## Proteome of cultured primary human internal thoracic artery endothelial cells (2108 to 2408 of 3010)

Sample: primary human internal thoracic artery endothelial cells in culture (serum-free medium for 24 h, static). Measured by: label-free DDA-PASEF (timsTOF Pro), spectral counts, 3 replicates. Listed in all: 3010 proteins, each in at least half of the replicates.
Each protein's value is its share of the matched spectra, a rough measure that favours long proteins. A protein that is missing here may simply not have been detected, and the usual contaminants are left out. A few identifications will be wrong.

dCTP pyrophosphatase 1 (DCTPP1): 91 ppm; Splicing factor 3B subunit 4 (SF3B4): 91 ppm; Ubiquitin-conjugating enzyme E2 D3 (UBE2D3): 91 ppm; Alpha-taxilin (TXLNA): 91 ppm; Transcription and mRNA export factor ENY2 (ENY2): 91 ppm; Small nuclear ribonucleoprotein G (SNRPG): 91 ppm; Cingulin-like protein 1 (CGNL1): 91 ppm; RILP-like protein 1 (RILPL1): 91 ppm; Transcription factor p65 (RELA): 91 ppm.
Renin receptor (ATP6AP2): 91 ppm; Protein C-mannosyl-transferase DPY19L1 (DPY19L1): 91 ppm; Zinc finger protein 428 (ZNF428): 91 ppm; Beta-2-syntrophin (SNTB2): 91 ppm; Ubiquitin-conjugating enzyme E2 H (UBE2H): 91 ppm; NudC domain-containing protein 2 (NUDCD2): 91 ppm; Vesicle transport through interaction with t-SNAREs homolog 1B (VTI1B): 91 ppm; Caspase-6 (CASP6): 91 ppm; Protein FAM114A2 (FAM114A2): 90 ppm.
CTTNBP2 N-terminal-like protein (CTTNBP2NL): 90 ppm; Negative elongation factor B (NELFB): 90 ppm; S-phase kinase-associated protein 1 (SKP1): 90 ppm; E3 ubiquitin-protein ligase TRIM21 (TRIM21): 90 ppm; Protein 4.1 (EPB41): 90 ppm; Heat shock factor-binding protein 1 (HSBP1): 90 ppm; Beta-1,3-glucosyltransferase (B3GLCT): 90 ppm; Complement component C1q receptor (CD93): 90 ppm; Erlin-2 (ERLIN2): 90 ppm.
Ubiquilin-1 (UBQLN1): 90 ppm; FAS-associated factor 1 (FAF1): 90 ppm; Solute carrier family 12 member 9 (SLC12A9): 90 ppm; Large ribosomal subunit protein mL37 (MRPL37): 90 ppm; Fumarylacetoacetase (FAH): 90 ppm; ADP-ribosylation factor-like protein 1 (ARL1): 90 ppm; Ribulose-phosphate 3-epimerase (RPE): 90 ppm; Large ribosomal subunit protein uL29m (MRPL47): 90 ppm; Large ribosomal subunit protein bL9m (MRPL9): 90 ppm.
UBX domain-containing protein 1 (UBXN1): 90 ppm; Histone deacetylase complex subunit SAP18 (SAP18): 90 ppm; Translational activator of cytochrome c oxidase 1 (TACO1): 90 ppm; Protein transport protein Sec24B (SEC24B): 90 ppm; Dehydrogenase/reductase SDR family member 1 (DHRS1): 90 ppm; Intermembrane lipid transfer protein VPS13C (VPS13C): 90 ppm; U2 small nuclear ribonucleoprotein B'' (SNRPB2): 90 ppm; Glucose 1,6-bisphosphate synthase (PGM2L1): 90 ppm; Rho-related GTP-binding protein RhoG (RHOG): 90 ppm.
Growth/differentiation factor 3 (GDF3): 90 ppm; ATP-dependent RNA helicase DDX18 (DDX18): 89 ppm; Heat shock 70 kDa protein 4L (HSPA4L): 89 ppm; GPI-anchor transamidase (PIGK): 89 ppm; Transmembrane protein 126A (TMEM126A): 89 ppm; Endosome/lysosome-associated apoptosis and autophagy regulator family member 2 (ELAPOR2): 89 ppm; Mitochondrial dicarboxylate carrier (SLC25A10): 89 ppm; Zinc transporter SLC39A7 (SLC39A7): 89 ppm; FYVE, RhoGEF and PH domain-containing protein 5 (FGD5): 89 ppm.
V-type proton ATPase 116 kDa subunit a 3 (TCIRG1): 89 ppm; 1-phosphatidylinositol 4,5-bisphosphate phosphodiesterase beta-3 (PLCB3): 89 ppm; ATP-binding cassette sub-family D member 3 (ABCD3): 89 ppm; Beta-centractin (ACTR1B): 89 ppm; Fibronectin type III domain-containing protein 3B (FNDC3B): 89 ppm; Ras-related protein Rab-3D (RAB3D/RAB3A): 89 ppm; Protein disulfide isomerase CRELD1 (CRELD1): 89 ppm; Metastasis-associated protein MTA2 (MTA2): 89 ppm; Alpha-1,3-mannosyl-glycoprotein 2-beta-N-acetylglucosaminyltransferase (MGAT1): 89 ppm.
PRKC apoptosis WT1 regulator protein (PAWR): 84 ppm; Endoplasmic reticulum lectin 1 (ERLEC1): 84 ppm; Mapk-regulated corepressor-interacting protein 1 (MCRIP1): 83 ppm; Ubiquitin-like protein 4A (UBL4A): 83 ppm; Phosphatidylinositol 5-phosphate 4-kinase type-2 alpha (PIP4K2A): 83 ppm; Phosphorylated adapter RNA export protein (PHAX): 83 ppm; Nucleolar protein 16 (NOP16): 83 ppm; CD63 antigen (CD63): 83 ppm; Isoamyl acetate-hydrolyzing esterase 1 homolog (IAH1): 83 ppm.
Non-histone chromosomal protein HMG-14 (HMGN1): 83 ppm; Cytochrome b-c1 complex subunit 6, mitochondrial (UQCRH): 83 ppm; Prolargin (PRELP): 83 ppm; Polymerase delta-interacting protein 2 (POLDIP2): 83 ppm; Immunoglobulin-binding protein 1 (IGBP1): 83 ppm; Profilin-2 (PFN2): 83 ppm; Exocyst complex component 8 (EXOC8): 83 ppm; TATA-binding protein-associated factor 2N (TAF15): 83 ppm; Acyl-coenzyme A thioesterase 13 (ACOT13): 83 ppm.
Large ribosomal subunit protein uL11m (MRPL11): 83 ppm; UPF0696 protein C11orf68 (C11orf68): 83 ppm; Glycine cleavage system H protein, mitochondrial (GCSH): 83 ppm; mRNA export factor RAE1 (RAE1): 83 ppm; PDZ domain-containing protein GIPC1 (GIPC1): 83 ppm; Large ribosomal subunit protein eL42 (RPL36A): 83 ppm; Vesicle-associated membrane protein 5 (VAMP5): 82 ppm; Phosphomannomutase 2 (PMM2): 82 ppm; Exosome complex component RRP43 (EXOSC8): 82 ppm.
Trans-3-hydroxy-L-proline dehydratase (L3HYPDH): 82 ppm; RNA-binding motif, single-stranded-interacting protein 2 (RBMS2): 82 ppm; RNA-binding motif, single-stranded-interacting protein 1 (RBMS1): 82 ppm; Notchless protein homolog 1 (NLE1): 82 ppm; CAAX prenyl protease 1 homolog (ZMPSTE24): 82 ppm; DNA-directed RNA polymerases I, II, and III subunit RPABC1 (POLR2E): 82 ppm; Replication protein A 32 kDa subunit (RPA2): 82 ppm; Tapasin (TAPBP): 82 ppm; Protein BUD31 homolog (BUD31): 82 ppm.
Mothers against decapentaplegic homolog 3 (SMAD3): 82 ppm; Reticulon-3 (RTN3): 82 ppm; Integral membrane protein 2B (ITM2B): 82 ppm; U4/U6.U5 tri-snRNP-associated protein 1 (SART1): 82 ppm; Riboflavin kinase (RFK): 82 ppm; NADH dehydrogenase [ubiquinone] 1 subunit C2 (NDUFC2): 82 ppm; Charged multivesicular body protein 3 (CHMP3): 82 ppm; Myelin expression factor 2 (MYEF2): 82 ppm; Transmembrane emp24 domain-containing protein 5 (TMED5): 82 ppm.
Receptor-type tyrosine-protein phosphatase F (PTPRF): 82 ppm; Tumor necrosis factor ligand superfamily member 18 (TNFSF18): 82 ppm; Protein LZIC (LZIC): 82 ppm; Receptor-interacting serine/threonine-protein kinase 1 (RIPK1): 82 ppm; YTH domain-containing family protein 3 (YTHDF3): 82 ppm; Carnitine O-palmitoyltransferase 2, mitochondrial (CPT2): 82 ppm; Transmembrane 9 superfamily member 3 (TM9SF3): 82 ppm; Serine beta-lactamase-like protein LACTB, mitochondrial (LACTB): 82 ppm; Ras-related protein Rab-5B (RAB5B): 82 ppm.
IgG receptor FcRn large subunit p51 (FCGRT): 82 ppm; Chromobox protein homolog 1 (CBX1): 82 ppm; Antiviral innate immune response receptor RIG-I (RIGI): 82 ppm; Neuronal cell adhesion molecule (NRCAM): 82 ppm; Protein O-glucosyltransferase 1 (POGLUT1): 82 ppm; RNA-binding protein 10 (RBM10): 82 ppm; Arf-GAP domain and FG repeat-containing protein 2 (AGFG2): 82 ppm; Muscleblind-like protein 1 (MBNL1): 82 ppm; Translation initiation factor eIF2B subunit delta (EIF2B4): 82 ppm.
ER membrane protein complex subunit 2 (EMC2): 82 ppm; Serine/threonine-protein phosphatase 2A 65 kDa regulatory subunit A beta isoform (PPP2R1B): 82 ppm; ADP-ribosylation factor GTPase-activating protein 3 (ARFGAP3): 82 ppm; Cleavage and polyadenylation specificity factor subunit 3 (CPSF3): 82 ppm; Aldehyde dehydrogenase family 16 member A1 (ALDH16A1): 82 ppm; Ubiquitin recognition factor in ER-associated degradation protein 1 (UFD1): 82 ppm; GDP-fucose protein O-fucosyltransferase 4 (FUT11): 82 ppm; Coiled-coil domain-containing protein 93 (CCDC93): 82 ppm; Metastasis-associated protein MTA1 (MTA1): 82 ppm.
tRNA (34-2'-O)-methyltransferase regulator WDR6 (WDR6): 81 ppm; HIG1 domain family member 2A, mitochondrial (HIGD2A): 81 ppm; ADP-ribosylation factor-like protein 2 (ARL2): 81 ppm; Casein kinase I isoform alpha (CSNK1A1): 81 ppm; FK506-binding protein 15 (FKBP15): 81 ppm; Exocyst complex component 6B (EXOC6B): 81 ppm; CCR4-NOT transcription complex subunit 1 (CNOT1): 81 ppm; Exportin-7 (XPO7): 81 ppm; TP53-binding protein 1 (TP53BP1): 81 ppm.
Glycylpeptide N-tetradecanoyltransferase 2 (NMT2): 81 ppm; Splicing regulator ARVCF (ARVCF): 80 ppm, seen in 2 of 3; Large ribosomal subunit protein uL14m (MRPL14): 76 ppm; Nuclear autoantigen Sp-100 (SP100): 75 ppm; NADH dehydrogenase [ubiquinone] 1 beta subcomplex subunit 6 (NDUFB6): 75 ppm; Huntingtin-interacting protein K (HYPK): 75 ppm; Charged multivesicular body protein 1a (CHMP1A): 75 ppm; Peptidyl-prolyl cis-trans isomerase-like 3 (PPIL3): 75 ppm; Serine/arginine-rich splicing factor 11 (SRSF11): 75 ppm.
PITH domain-containing protein 1 (PITHD1): 75 ppm; Leucine-rich repeat flightless-interacting protein 2 (LRRFIP2): 75 ppm; CAP-Gly domain-containing linker protein 2 (CLIP2): 75 ppm; Putative lipid scramblase CLPTM1 (CLPTM1): 75 ppm; WW domain-binding protein 11 (WBP11): 75 ppm; P2X purinoceptor 4 (P2RX4): 75 ppm; Sulfhydryl oxidase 1 (QSOX1): 75 ppm; N-acetylgalactosamine-6-sulfatase (GALNS): 75 ppm; BRISC complex subunit Abraxas 2 (ABRAXAS2): 75 ppm.
Ras-related GTP-binding protein C (RRAGC): 75 ppm; Fibrillin-1 (FBN1): 74 ppm; Cysteine desulfurase (NFS1): 74 ppm; Serine/arginine-rich splicing factor 5 (SRSF5): 74 ppm; RWD domain-containing protein 1 (RWDD1): 74 ppm; Sulfite oxidase, mitochondrial (SUOX): 74 ppm; Na(+)/H(+) exchange regulatory cofactor NHE-RF2 (NHERF2): 74 ppm; Golgin subfamily A member 2 (GOLGA2): 74 ppm; Pituitary tumor-transforming gene 1 protein-interacting protein (PTTG1IP): 74 ppm.
DNA-directed RNA polymerases I and III subunit RPAC1 (POLR1C): 74 ppm; Ubiquitin carboxyl-terminal hydrolase isozyme L5 (UCHL5): 74 ppm; YLP motif-containing protein 1 (YLPM1): 74 ppm; Probable rRNA-processing protein EBP2 (EBNA1BP2): 74 ppm; Actin-binding LIM protein 3 (ABLIM3): 74 ppm; Programmed cell death protein 10 (PDCD10): 74 ppm; General transcription factor IIF subunit 1 (GTF2F1): 74 ppm; Unconventional myosin-Ie (MYO1E): 74 ppm; MICOS complex subunit MIC25 (CHCHD6): 74 ppm.
Spliceosome-associated protein CWC15 homolog (CWC15): 74 ppm; Small glutamine-rich tetratricopeptide repeat-containing protein beta (SGTB): 74 ppm; Exosome complex component RRP42 (EXOSC7): 74 ppm; Secretory carrier-associated membrane protein 2 (SCAMP2): 74 ppm; Four and a half LIM domains protein 3 (FHL3): 74 ppm; Epsin-2 (EPN2): 74 ppm; Breast cancer anti-estrogen resistance protein 1 (BCAR1): 74 ppm; Microsomal glutathione S-transferase 2 (MGST2): 74 ppm; Vacuolar protein sorting-associated protein 37B (VPS37B): 74 ppm.
G-rich sequence factor 1 (GRSF1): 74 ppm; Pre-mRNA-splicing factor SPF27 (BCAS2): 74 ppm; Na(+)/H(+) exchange regulatory cofactor NHE-RF1 (NHERF1): 74 ppm; B-cell receptor-associated protein 29 (BCAP29): 74 ppm; CB1 cannabinoid receptor-interacting protein 1 (CNRIP1): 74 ppm; AP-3 complex subunit sigma-1 (AP3S1): 74 ppm; Histone-lysine N-methyltransferase SETD7 (SETD7): 74 ppm; Cyclin-dependent kinase 11B (CDK11B): 74 ppm; FH1/FH2 domain-containing protein 1 (FHOD1): 74 ppm.
Vesicle-associated membrane protein 7 (VAMP7): 74 ppm; Ragulator complex protein LAMTOR2 (LAMTOR2): 74 ppm; Serine/threonine-protein phosphatase 6 regulatory subunit 3 (PPP6R3): 74 ppm; Coatomer subunit gamma-2 (COPG2): 74 ppm; 7-dehydrocholesterol reductase (DHCR7): 74 ppm; DNA-directed RNA polymerase II subunit RPB2 (POLR2B): 74 ppm; Ubiquitin-conjugating enzyme E2 G2 (UBE2G2): 74 ppm; Hexokinase-2 (HK2): 74 ppm; Cleavage and polyadenylation specificity factor subunit 1 (CPSF1): 74 ppm.
NADH dehydrogenase [ubiquinone] 1 beta subcomplex subunit 7 (NDUFB7): 74 ppm; E3 ubiquitin-protein ligase KCMF1 (KCMF1): 74 ppm; Mitogen-activated protein kinase 9 (MAPK9/MAPK10): 74 ppm; Nucleolar transcription factor 1 (UBTF): 74 ppm; Mannose-P-dolichol utilization defect 1 protein (MPDU1): 74 ppm; mRNA turnover protein 4 homolog (MRTO4): 74 ppm; Tyrosine-protein kinase receptor Tie-1 (TIE1): 74 ppm; Immunity-related GTPase family Q protein (IRGQ): 73 ppm; Protein tyrosine phosphatase type IVA 2 (PTP4A2): 73 ppm.
Glutaryl-CoA dehydrogenase, mitochondrial (GCDH): 73 ppm; Endoplasmic reticulum protein SC65 (P3H4): 73 ppm; Neutral amino acid transporter B(0) (SLC1A5): 73 ppm; Cytospin-A (SPECC1L): 73 ppm; Ubiquitin-like modifier-activating enzyme 7 (UBA7): 73 ppm; Ras-related protein Rab-3B (RAB3B): 73 ppm; Small ribosomal subunit protein uS12 (RPS23): 73 ppm; Endothelin receptor type B (EDNRB): 73 ppm; Peptidyl-prolyl cis-trans isomerase FKBP8 (FKBP8): 73 ppm.
Cleavage and polyadenylation specificity factor subunit 2 (CPSF2): 73 ppm; Uncharacterized protein FLJ45252 (Q6ZSR9): 73 ppm; Inosine triphosphate pyrophosphatase (ITPA): 73 ppm; CDK5 regulatory subunit-associated protein 3 (CDK5RAP3): 73 ppm; SH2/SH3 adapter protein NCK1 (NCK1): 73 ppm; RNA-binding protein 15 (RBM15): 73 ppm; Alpha-aminoadipic semialdehyde synthase, mitochondrial (AASS): 73 ppm; Gem-associated protein 5 (GEMIN5): 73 ppm; Dedicator of cytokinesis protein 1 (DOCK1): 73 ppm.
Exocyst complex component 7 (EXOC7): 73 ppm; Serine/threonine-protein kinase OSR1 (OXSR1): 73 ppm; Kinesin-like protein KIF2A (KIF2A): 72 ppm; Tyrosine-protein phosphatase non-receptor type 23 (PTPN23): 72 ppm; Breakpoint cluster region protein (BCR): 72 ppm; Eukaryotic translation initiation factor 4 gamma 3 (EIF4G3): 72 ppm, seen in 2 of 3; Ribosome biogenesis protein BMS1 homolog (BMS1): 72 ppm; Serum amyloid P-component (APCS): 67 ppm, seen in 2 of 3; Actin-histidine N-methyltransferase (SETD3): 67 ppm.
DnaJ homolog subfamily C member 5 (DNAJC5): 67 ppm; Mitochondrial import receptor subunit TOM34 (TOMM34): 67 ppm; Myc box-dependent-interacting protein 1 (BIN1): 67 ppm; Reticulocalbin-3 (RCN3): 67 ppm; Heat shock 70 kDa protein 13 (HSPA13): 67 ppm; NADH dehydrogenase [ubiquinone] 1 alpha subcomplex assembly factor 4 (NDUFAF4): 67 ppm; Coiled-coil domain-containing protein 43 (CCDC43): 66 ppm; Ataxin-10 (ATXN10): 66 ppm; U3 small nucleolar ribonucleoprotein protein MPP10 (MPHOSPH10): 66 ppm.
Protein Red (IK): 66 ppm; Small ribosomal subunit protein mS29 (DAP3): 66 ppm; Transcription elongation factor SPT4 (SUPT4H1): 66 ppm; WD repeat-containing protein 44 (WDR44): 66 ppm; Glycogen [starch] synthase, muscle (GYS1): 66 ppm; Zinc finger protein ZPR1 (ZPR1): 66 ppm; Acidic leucine-rich nuclear phosphoprotein 32 family member E (ANP32E): 66 ppm; Alpha-2-macroglobulin receptor-associated protein (LRPAP1): 66 ppm; WW domain-containing transcription regulator protein 1 (WWTR1): 66 ppm.
Golgi phosphoprotein 3 (GOLPH3): 66 ppm; Membrane-associated progesterone receptor component 2 (PGRMC2): 66 ppm; Translocon-associated protein subunit alpha (SSR1): 66 ppm; Endoplasmic reticulum transmembrane helix translocase (ATP13A1): 66 ppm; DNA replication licensing factor MCM6 (MCM6): 66 ppm; Lysosomal phospholipase A and acyltransferase (PLA2G15): 66 ppm; Spartin (SPART): 66 ppm; Exosome complex component RRP41 (EXOSC4): 66 ppm; Peptidyl-prolyl cis-trans isomerase NIMA-interacting 4 (PIN4): 66 ppm.
Ester hydrolase C11orf54 (C11orf54): 66 ppm; Xyloside xylosyltransferase 1 (XXYLT1): 66 ppm; TBC1 domain family member 4 (TBC1D4): 66 ppm; RNA-binding protein FXR2 (FXR2): 66 ppm; Zinc finger CCCH domain-containing protein 14 (ZC3H14): 66 ppm; Methionine-R-sulfoxide reductase B2, mitochondrial (MSRB2): 66 ppm; Rho-related GTP-binding protein RhoJ (RHOJ): 66 ppm; Inactive hydroxysteroid dehydrogenase-like protein 1 (HSDL1): 66 ppm; Chitobiosyldiphosphodolichol beta-mannosyltransferase (ALG1): 66 ppm.
RAC-alpha serine/threonine-protein kinase (AKT1): 66 ppm; Bcl-2-like protein 13 (BCL2L13): 66 ppm; Tetratricopeptide repeat protein 1 (TTC1): 66 ppm; Pumilio homolog 1 (PUM1): 66 ppm; Cytosolic purine 5'-nucleotidase (NT5C2): 66 ppm; Lipid scramblase CLPTM1L (CLPTM1L): 65 ppm; Chromatin target of PRMT1 protein (CHTOP): 65 ppm; NADH dehydrogenase [ubiquinone] 1 alpha subcomplex subunit 11 (NDUFA11): 65 ppm; TBC1 domain family member 15 (TBC1D15): 65 ppm.
Interferon-inducible double-stranded RNA-dependent protein kinase activator A (PRKRA): 65 ppm; Oxysterol-binding protein-related protein 10 (OSBPL10): 65 ppm; Ras-related protein Ral-B (RALB): 65 ppm; Guanine nucleotide-binding protein subunit beta-4 (GNB4): 65 ppm; H/ACA ribonucleoprotein complex subunit 3 (NOP10): 65 ppm; Microtubule-associated protein 2 (MAP2): 65 ppm; Phosphatidylserine synthase 1 (PTDSS1): 65 ppm; Nucleoporin p54 (NUP54): 65 ppm; Mitochondrial inner membrane protein OXA1L (OXA1L): 65 ppm.
Transforming growth factor beta-1-induced transcript 1 protein (TGFB1I1): 65 ppm; THO complex subunit 6 (THOC6): 65 ppm; Protein CUSTOS (CUSTOS): 65 ppm; CD151 antigen (CD151): 65 ppm.